Title: Insoluble pellet of heated Caenorhabditis elegans whole-worm lysate (rows 1–222 of 2669)

Lysate from mixed-stage Caenorhabditis elegans lacking Hsp17 was heated at 37 °C for 90 minutes without added chaperone. The lysate was then centrifuged, and the pellet was washed and solubilized in urea. The pellet holds heat-aggregated proteins together with membranes and large assemblies that sediment.

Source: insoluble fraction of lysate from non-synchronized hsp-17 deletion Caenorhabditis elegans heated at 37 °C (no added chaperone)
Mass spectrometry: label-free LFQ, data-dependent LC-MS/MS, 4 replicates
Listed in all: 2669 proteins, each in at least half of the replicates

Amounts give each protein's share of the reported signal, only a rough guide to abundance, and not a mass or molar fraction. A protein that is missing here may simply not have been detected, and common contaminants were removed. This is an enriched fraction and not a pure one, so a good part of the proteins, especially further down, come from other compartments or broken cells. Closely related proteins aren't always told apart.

eef-1A.1 (Elongation factor 1-alpha) [P53013]: 39000 ppm; vit-2 (Vitellogenin-2) [P05690]: 23000 ppm; F46H5.3 (Probable arginine kinase F46H5.3) [Q10454]: 21000 ppm; vit-6 (Vitellogenin-6) [P18948]: 20000 ppm; act-4 (Actin-4) [P10986]: 17000 ppm; gpd-2 (Glyceraldehyde-3-phosphate dehydrogenase 2) [P17329]: 17000 ppm; ahcy-1 (Adenosylhomocysteinase) [P27604]: 15000 ppm; aco-2 (Probable aconitate hydratase, mitochondrial) [P34455]: 15000 ppm; atp-1 (ATP synthase subunit alpha, mitochondrial) [Q9XXK1]: 14000 ppm; icl-1 (Bifunctional glyoxylate cycle protein) [Q10663]: 14000 ppm; pck-1 (Phosphoenolpyruvate carboxykinase (GTP)) [O44906]: 13000 ppm; unc-54 (Myosin-4) [P02566]: 13000 ppm; tbb-2 (Tubulin beta-2 chain) [P52275]: 12000 ppm; tkt-1 (Transket_pyr domain-containing protein) [O17759]: 12000 ppm; adh-1 (Alcohol dehydrogenase 1) [Q17334]: 12000 ppm; hsp-1 (Heat shock protein hsp-1) [P09446]: 11000 ppm; atp-2 (ATP synthase subunit beta, mitochondrial) [P46561]: 10000 ppm; vha-13 (V-type proton ATPase catalytic subunit A) [Q9XW92]: 9300 ppm; hsp-90 (Heat shock protein 90) [Q18688]: 9000 ppm; acer-1 (Acetyl-CoA deacylase) [Q18599]: 8600 ppm; pck-2 (Phosphoenolpyruvate carboxykinase (GTP)) [O02286]: 8500 ppm; ant-1.1 (Adenine Nucleotide Translocator) [O45865]: 5600 ppm; eef-2 (Elongation factor 2) [P29691]: 5600 ppm; mdh-2 (Malate dehydrogenase, mitochondrial) [O02640]: 5300 ppm; cts-1 (Probable citrate synthase, mitochondrial) [P34575]: 4900 ppm; eat-6 (Sodium/potassium-transporting ATPase subunit alpha) [P90735]: 4800 ppm; vha-15 (Probable V-type proton ATPase subunit H 2) [Q22494]: 4800 ppm.
myo-2 (Myosin-2) [P12845]: 4800 ppm; myo-1 (Myosin-1) [P02567]: 4700 ppm; gdh-1 (Glutamate dehydrogenase) [Q23621]: 4700 ppm; pcca-1 (Propionyl-CoA carboxylase alpha chain, mitochondrial) [Q19842]: 4700 ppm; tba-2 (Tubulin alpha-2 chain) [P34690]: 4500 ppm; tsn-1 (Staphylococcal nuclease domain-containing protein) [Q19328]: 4300 ppm; vha-11 (V-type proton ATPase subunit C) [Q9XXU9]: 4200 ppm; vha-12 (V-type proton ATPase subunit B 1) [Q19626]: 4200 ppm; chc-1 (Probable clathrin heavy chain 1) [P34574]: 4200 ppm; aldo-2 (Fructose-bisphosphate aldolase 2) [P46563]: 4200 ppm; rpl-3 (Large ribosomal subunit protein uL3) [P50880]: 4000 ppm; rpl-5 (Large ribosomal subunit protein uL18) [P49405]: 3900 ppm; rps-4 (Small ribosomal subunit protein eS4) [Q9N3X2]: 3900 ppm; rps-2 (Small ribosomal subunit protein uS5) [P51403]: 3800 ppm; aco-1 (Cytoplasmic aconitate hydratase) [Q23500]: 3700 ppm; rack-1 (Small ribosomal subunit protein RACK1) [Q21215]: 3600 ppm; rps-0 (Small ribosomal subunit protein uS2) [P46769]: 3600 ppm; rpl-4 (Large ribosomal subunit protein uL4) [O02056]: 3500 ppm; rps-8 (Small ribosomal subunit protein eS8) [P48156]: 3500 ppm; vha-8 (V-type proton ATPase subunit E) [Q95X44]: 3400 ppm; rpl-8 (Large ribosomal subunit protein uL2) [Q9XVF7]: 3300 ppm; vit-5 (Vitellogenin-5) [P06125]: 3300 ppm; pyc-1 (Pyruvate carboxylase 1) [O17732]: 3300 ppm; ldp-1 (Lipid droplet localized protein) [Q9GZE9]: 3200 ppm; pyk-1 (Pyruvate kinase) [O17836]: 3200 ppm; cdc-48.1 (Transitional endoplasmic reticulum ATPase homolog 1) [P54811]: 3200 ppm; hsp-3 (Heat shock 70 kDa protein C) [P27420]: 3100 ppm.
CELE_Y37E3.17 (Dimethylglycine dehydrogenase, mitochondrial) [Q6AW03]: 3100 ppm; rps-3 (Small ribosomal subunit protein uS3) [P48152]: 3100 ppm; rps-5 (Small ribosomal subunit protein uS7) [P49041]: 3000 ppm; fum-1 (Probable fumarate hydratase, mitochondrial) [O17214]: 2900 ppm; rps-18 (40S ribosomal protein S18) [O18240]: 2800 ppm; pygl-1 (Alpha-1,4 glucan phosphorylase) [Q9N5U1]: 2800 ppm; ucr-1 (Cytochrome b-c1 complex subunit 1, mitochondrial) [P98080]: 2700 ppm; acly-1 (Probable ATP-citrate synthase) [P53585]: 2700 ppm; rpl-7A (Large ribosomal subunit protein eL8) [Q966C6]: 2700 ppm; rpl-18 (Large ribosomal subunit protein eL18) [O45946]: 2600 ppm; got-1.2 (Aspartate aminotransferase, cytoplasmic) [Q22067]: 2600 ppm; rpl-7 (Large ribosomal subunit protein uL30) [O01802]: 2600 ppm; rps-3A (Small ribosomal subunit protein eS1) [P48154]: 2600 ppm; idha-1 (Probable isocitrate dehydrogenase [NAD] subunit alpha, mitochondrial) [Q93714]: 2600 ppm; rps-15 (Small ribosomal subunit protein uS19) [Q9XVP0]: 2600 ppm; alh-8 (Probable methylmalonate-semialdehyde/malonate-semialdehyde dehydrogenase [acylating], mitochondrial) [P52713]: 2600 ppm; CELE_R05F9.6 (phosphoglucomutase (alpha-D-glucose-1,6-bisphosphate-dependent)) [Q21742]: 2600 ppm; sca-1 (Calcium-transporting ATPase) [Q9XU13]: 2500 ppm; rplp-0 (Large ribosomal subunit protein uL10) [Q93572]: 2500 ppm; ech-1.2 (Enoyl-CoA Hydratase) [Q9BIC3]: 2500 ppm; F01G4.6 (Phosphate carrier protein, mitochondrial) [P40614]: 2400 ppm; plin-1 (Perilipin-1 homolog) [A8WHP8]: 2400 ppm; mdh-1 (Malate dehydrogenase, cytoplasmic) [Q9UAV5]: 2400 ppm; CELE_W10C8.5 (Arginine kinase) [O45011]: 2300 ppm; rpl-18A (Large ribosomal subunit protein eL20) [O44480]: 2300 ppm; vgln-1 (ViGiLN homolog) [Q17832]: 2300 ppm; pccb-1 (Propionyl Coenzyme A Carboxylase Beta subunit) [Q8WQF1]: 2300 ppm.
rps-6 (Small ribosomal subunit protein eS6) [Q9NEN6]: 2300 ppm; CELE_Y69A2AR.18 (F-ATPase gamma subunit) [Q95XJ0]: 2300 ppm; rps-14 (Small ribosomal subunit protein uS11) [P48150]: 2200 ppm; sdha-1 (Succinate dehydrogenase [ubiquinone] flavoprotein subunit, mitochondrial) [Q09508]: 2200 ppm; F27D4.1 (Probable electron transfer flavoprotein subunit alpha, mitochondrial) [Q93615]: 2200 ppm; dhs-28 (SCP2 domain-containing protein) [Q21481]: 2200 ppm; rps-20 (40S ribosomal protein S20) [Q8WQA8]: 2200 ppm; rpl-10L (Large ribosomal subunit protein uL16) [Q09533]: 2100 ppm; acdh-3 (Acyl CoA DeHydrogenase) [O44549]: 2100 ppm; act-5 (Actin) [O45815]: 2100 ppm; CELE_W07E11.1 (Glutamine amidotransferase type-2 domain-containing protein) [G5EF05]: 2100 ppm; pam-1 (Puromycin-sensitive aminopeptidase) [Q4TT88]: 2100 ppm; ldh-1 (L-lactate dehydrogenase) [Q27888]: 2100 ppm; asb-2 (ATP synthase F(0) complex subunit B2, mitochondrial) [Q19126]: 2100 ppm; rpl-6 (Large ribosomal subunit protein eL6) [P47991]: 2100 ppm; pdha-1 (Probable pyruvate dehydrogenase E1 component subunit alpha, mitochondrial) [P52899]: 2000 ppm; CELE_F12F6.1 (BEN domain-containing protein) [G5EE62]: 2000 ppm, detected in 3 of 4; kat-1 (Acetyl-CoA acetyltransferase homolog, mitochondrial) [Q22100]: 2000 ppm; dhc-1 (Dynein heavy chain, cytoplasmic) [Q19020]: 2000 ppm; mthf-1 (Probable methylenetetrahydrofolate reductase (NADPH)) [Q17693]: 2000 ppm; fasn-1 (3-oxoacyl-[acyl-carrier-protein] reductase) [P91871]: 2000 ppm; rpl-13A (Large ribosomal subunit protein uL13) [Q27389]: 2000 ppm; aldo-1 (Fructose-bisphosphate aldolase 1) [P54216]: 2000 ppm; paa-1 (Probable serine/threonine-protein phosphatase PP2A regulatory subunit) [Q09543]: 2000 ppm; CELE_T02G5.7 (Acetyl-CoA C-acetyltransferase) [Q22101]: 2000 ppm; acdh-12 (Acyl CoA DeHydrogenase) [Q19057]: 1900 ppm; ran-1 (GTP-binding nuclear protein ran-1) [O17915]: 1900 ppm.
fln-1 (FiLamiN (Actin binding protein) homolog) [D0IMZ5]: 1900 ppm; sip-1 (Stress-induced protein 1) [Q20363]: 1900 ppm; adk-1 (Adenosine kinase) [Q93934]: 1900 ppm; uba-1 (UBA_e1_C domain-containing protein) [Q27481]: 1900 ppm; ril-1 (RNAi-Induced Longevity) [O17694]: 1900 ppm; hsp-6 (Heat shock protein hsp-6) [P11141]: 1800 ppm; hsp-110 (Heat shock protein 110) [Q05036]: 1800 ppm; pab-1 (Polyadenylate-binding protein) [Q9U302]: 1800 ppm; rps-7 (Small ribosomal subunit protein eS7) [Q23312]: 1800 ppm; rps-16 (Small ribosomal subunit protein uS9) [Q22054]: 1800 ppm; got-2.2 (Aspartate aminotransferase) [Q17994]: 1800 ppm; vdac-1 (Probable voltage-dependent anion-selective channel) [Q21752]: 1800 ppm; inf-1 (Eukaryotic initiation factor 4A) [P27639]: 1800 ppm; suca-1 (Succinate--CoA ligase [ADP-forming] subunit beta, mitochondrial) [P53588]: 1800 ppm; ftt-2 (14-3-3-like protein 2) [Q20655]: 1800 ppm; lec-2 (Galectin) [Q20684]: 1800 ppm; eef-1G (Probable elongation factor 1-gamma) [P54412]: 1700 ppm; rpl-34 (60S ribosomal protein L34) [A3QMC5]: 1700 ppm; gta-1 (Probable 4-aminobutyrate aminotransferase, mitochondrial) [Q21217]: 1700 ppm; fbp-1 (Fructose-bisphosphatase) [G5EBJ7]: 1600 ppm; egl-4 (cGMP-dependent protein kinase egl-4) [O76360]: 1600 ppm; rpl-14 (60S ribosomal protein L14) [Q9XVE9]: 1600 ppm; rps-9 (Small ribosomal subunit protein uS4) [Q20228]: 1600 ppm; rpl-26 (Large ribosomal subunit protein uL24) [Q19869]: 1600 ppm; rps-11 (40S ribosomal protein S11) [Q20206]: 1600 ppm; cyn-7 (Peptidyl-prolyl cis-trans isomerase 7) [P52015]: 1600 ppm; CELE_K07E3.4 (Formyltetrahydrofolate synthetase) [Q21284]: 1600 ppm.
rps-10 (S10_plectin domain-containing protein) [O01869]: 1600 ppm; rps-13 (Small ribosomal subunit protein uS15) [P51404]: 1600 ppm; rpl-21 (Large ribosomal subunit protein eL21) [P34334]: 1600 ppm; idh-1 (Isocitrate dehydrogenase) [Q21032]: 1500 ppm; cct-7 (T-complex protein 1 subunit eta) [Q9TZS5]: 1500 ppm; rpl-9 (Large ribosomal subunit protein uL6) [Q95Y90]: 1500 ppm; acaa-2 (ACetyl-CoA Acyltransferase 2 homolog) [O45552]: 1500 ppm; mel-32 (Serine hydroxymethyltransferase) [P50432]: 1500 ppm; sup-46 (SUPpressor) [Q9XVS2]: 1500 ppm; vha-10 (Probable V-type proton ATPase subunit G) [P91303]: 1500 ppm; anc-1 (Nuclear anchorage protein 1) [Q9N4M4]: 1500 ppm; CELE_ZK1320.9 (Acetyl-CoA deacylase) [Q09657]: 1500 ppm; rpl-28 (Large ribosomal subunit protein eL28) [Q21930]: 1500 ppm; vha-2 (V-type proton ATPase 16 kDa proteolipid subunit c 3) [C0HLB4]: 1500 ppm; ogdh-1 (2-oxoglutarate dehydrogenase, mitochondrial) [O61199]: 1400 ppm; egl-45 (Eukaryotic translation initiation factor 3 subunit A) [P34339]: 1400 ppm; rpl-17 (Large ribosomal subunit protein uL22) [Q9BL19]: 1400 ppm; rps-19 (Small ribosomal subunit protein eS19) [O18650]: 1400 ppm; sucl-1 (Succinate--CoA ligase [ADP/GDP-forming] subunit alpha, mitochondrial) [P53596]: 1400 ppm; rme-1 (Receptor Mediated Endocytosis) [Q9N5B7]: 1400 ppm; cct-3 (T-complex protein 1 subunit gamma) [Q9N4J8]: 1400 ppm; gpdh-2 (Probable glycerol-3-phosphate dehydrogenase 2) [P34517]: 1400 ppm; alh-6 (Multifunctional fusion protein) [G5EC31]: 1400 ppm; vha-14 (V-type proton ATPase subunit D) [P34462]: 1400 ppm; CELE_W08E12.7 (Peptidase_M24 domain-containing protein) [Q9N5B3]: 1400 ppm; idhb-1 (Probable isocitrate dehydrogenase [NAD] subunit beta, mitochondrial) [Q93353]: 1400 ppm; cand-1 (Cullin-associated NEDD8-dissociated protein 1) [G5ED41]: 1400 ppm.
pfk-1.1 (ATP-dependent 6-phosphofructokinase 1) [Q9TZL8]: 1400 ppm; CELE_F45D11.14 (AAA domain-containing protein) [Q9N5T2]: 1400 ppm; cct-2 (T-complex protein 1 subunit beta) [P47207]: 1400 ppm; rps-26 (Small ribosomal subunit protein eS26) [O45499]: 1400 ppm; rpl-35 (Large ribosomal subunit protein uL29) [P34662]: 1300 ppm; dars-1 (Aspartate--tRNA ligase, cytoplasmic) [Q03577]: 1300 ppm; rpn-1 (26S proteasome non-ATPase regulatory subunit 2) [Q9GZH5]: 1300 ppm; rpl-35A (Large ribosomal subunit protein eL33) [P49180]: 1300 ppm; imb-3 (Importin N-terminal domain-containing protein) [Q9N5V3]: 1300 ppm; rpl-36 (Large ribosomal subunit protein eL36) [P49181]: 1300 ppm; rpn-3 (26S proteasome non-ATPase regulatory subunit 3) [Q04908]: 1300 ppm; cct-8 (T-complex protein 1 subunit theta) [Q9N358]: 1300 ppm; pgk-1 (Probable phosphoglycerate kinase) [P91427]: 1300 ppm; pod-2 (Acetyl-CoA carboxylase) [Q9GZI3]: 1200 ppm; dld-1 (Dihydrolipoyl dehydrogenase, mitochondrial) [O17953]: 1200 ppm; atp-3 (ATP synthase subunit O, mitochondrial) [P91283]: 1200 ppm; rps-27 (Small ribosomal subunit protein eS27) [Q9TXP0]: 1200 ppm; cct-1 (T-complex protein 1 subunit alpha) [P41988]: 1200 ppm; rpl-13 (Large ribosomal subunit protein eL13) [P91128]: 1200 ppm; kin-2 (cAMP-dependent protein kinase regulatory subunit) [P30625]: 1200 ppm; alx-1 (Apoptosis-linked gene 2-interacting protein X 1) [P34552]: 1200 ppm; par-5 (14-3-3-like protein 1) [P41932]: 1200 ppm; rps-22 (Ribosomal Protein, Small subunit) [O17218]: 1200 ppm; ech-6 (Probable enoyl-CoA hydratase, mitochondrial) [P34559]: 1200 ppm; rpl-19 (Large ribosomal subunit protein eL19) [O02639]: 1200 ppm; rpl-23 (Large ribosomal subunit protein uL14) [P48158]: 1200 ppm; lec-1 (32 kDa beta-galactoside-binding lectin) [P36573]: 1200 ppm.
rpn-2 (26S proteasome non-ATPase regulatory subunit 1) [Q18115]: 1200 ppm; alh-1 (Aldedh domain-containing protein) [Q20780]: 1100 ppm; rpl-32 (60S ribosomal protein L32) [Q22716]: 1100 ppm; pmt-2 (Phosphoethanolamine N-methyltransferase 2) [Q22993]: 1100 ppm; copa-1 (Coatomer subunit alpha) [Q9N4H7]: 1100 ppm; ola-1 (Obg-like ATPase 1) [P91917]: 1100 ppm; rpl-11.2 (Large ribosomal subunit protein uL5B) [Q19162]: 1100 ppm; gsy-1 (Glycogen [starch] synthase) [Q9U2D9]: 1100 ppm; argk-1 (Arginine kinase) [O45518]: 1100 ppm; CELE_Y37E3.8 (60S ribosomal protein L27a) [Q9BKU5]: 1100 ppm; tufm-1 (Elongation factor Tu, mitochondrial) [G5ECM6]: 1100 ppm; rps-23 (Small ribosomal subunit protein uS12) [Q19877]: 1100 ppm; nol-58 (Nop domain-containing protein) [O45012]: 1100 ppm; mca-3 (Calcium-transporting ATPase) [Q95XP6]: 1100 ppm; idhg-1 (Isocitrate dehydrogenase) [Q20049]: 1100 ppm; C32F10.8 (Aminotran_1_2 domain-containing protein) [O01685]: 1100 ppm; acdh-10 (Probable medium-chain specific acyl-CoA dehydrogenase 10, mitochondrial) [Q22347]: 1100 ppm; rpl-12 (Large ribosomal subunit protein uL11) [P61866]: 1000 ppm; glp-4 (Valine--tRNA ligase) [Q9U1Q4]: 1000 ppm; cpn-3 (Calponin-homology (CH) domain-containing protein) [O01542]: 1000 ppm; eef-1B.2 (Probable elongation factor 1-beta/1-delta 2) [Q9U2H9]: 1000 ppm; adh-5 (Alcohol dehydrogenase class-3) [Q17335]: 1000 ppm; msra-1 (Peptide-methionine (S)-S-oxide reductase) [O02089]: 1000 ppm; enpl-1 (Endoplasmin homolog) [Q22235]: 1000 ppm; spc-1 (SPeCtrin) [G4S034]: 1000 ppm; pas-1 (Proteasome subunit alpha type-6) [O17586]: 1000 ppm; sams-1 (Probable S-adenosylmethionine synthase 1) [O17680]: 1000 ppm.
aars-2 (Alanine--tRNA ligase, cytoplasmic) [O01541]: 990 ppm; rplp-1 (Large ribosomal subunit protein P1) [P91913]: 980 ppm; mmcm-1 (Probable methylmalonyl-CoA mutase, mitochondrial) [Q23381]: 970 ppm; pbs-1 (Proteasome subunit beta) [Q966I8]: 970 ppm; gst-1 (Glutathione S-transferase P) [P10299]: 970 ppm; oatr-1 (Probable ornithine aminotransferase, mitochondrial) [Q18040]: 960 ppm.

The most abundant lysate proteins are still prominent, including elongation factor 1-alpha, vitellogenins, arginine kinase and actin. Ribosomal proteins, muscle myosins and membrane pumps such as the Na+/K+-ATPase and V-ATPase subunits are also well represented, as expected for a pellet that collects large complexes and membranes.